**Danio rerio kmo, Kynurenine 3-monooxygenase**

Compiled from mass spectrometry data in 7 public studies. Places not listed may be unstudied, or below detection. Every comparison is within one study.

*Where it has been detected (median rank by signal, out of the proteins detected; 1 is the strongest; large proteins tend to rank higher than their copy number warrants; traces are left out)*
- liver — #430 of 3000 (2 studies, 400 to 460)
- brain — #380 of 800 (1 study)
- larva — #1900 of 6000 (1 study)
- sperm — #2800 of 4700 (1 study)
- larval trunk — #3300 of 5700 (1 study)
- embryo — #4300 of 7700 (1 study)

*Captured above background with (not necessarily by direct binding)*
- AHA-labeled (4 mM, 48 h) vs unlabeled control [BONCAT (DBCO-agarose click) pull-downs from whole zebrafish larvae]: 4.6× (n=3)